== CPK29 Calcium-dependent protein kinase 29 in Arabidopsis thaliana [Q8RWL2] ==

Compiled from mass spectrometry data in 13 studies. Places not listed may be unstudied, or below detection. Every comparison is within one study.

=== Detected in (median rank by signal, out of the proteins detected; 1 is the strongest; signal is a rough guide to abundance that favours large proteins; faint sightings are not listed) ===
- cell suspension culture — no. 2500 of 4800 (1 study)
- root — no. 2400 of 4700 (4 studies, 1800 to 3300)
- leaf — no. 2400 of 4300 (1 study)
- shoot — no. 3400 of 5300 (2 studies, 3000 to 3800)
- whole plant — no. 4600 of 7500 (2 studies, 3100 to 6000)

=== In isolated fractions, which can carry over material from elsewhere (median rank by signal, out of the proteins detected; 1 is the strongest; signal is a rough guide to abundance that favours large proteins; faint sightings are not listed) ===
- root, plasma membrane — no. 900 of 4800 (1 study)

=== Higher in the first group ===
- ciaf1-1 mutant vs wild type Col-0, in leaves of mature rosette of Arabidopsis thaliana: 1.6x (n=2)
- pNHP1 line vs wild type, in leaves of 28-day-old Arabidopsis thaliana plants: 2.4x (n=3)
- pNHP2 line vs wild type, in leaves of 28-day-old Arabidopsis thaliana plants: 2.7x (n=3)
- snap33-1 mutant vs wild type, in 12-day-old Arabidopsis thaliana seedlings: 3.2x (n=3)

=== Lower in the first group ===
- light-grown vs dark-grown, in Arabidopsis thaliana cell suspension cultures: 2.3x (n=4)

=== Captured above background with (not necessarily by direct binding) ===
- CASP1-TurboID vs cytosolic TurboID, in streptavidin pull-downs from roots of Arabidopsis thaliana seedlings fed biotin: 11x (n=3)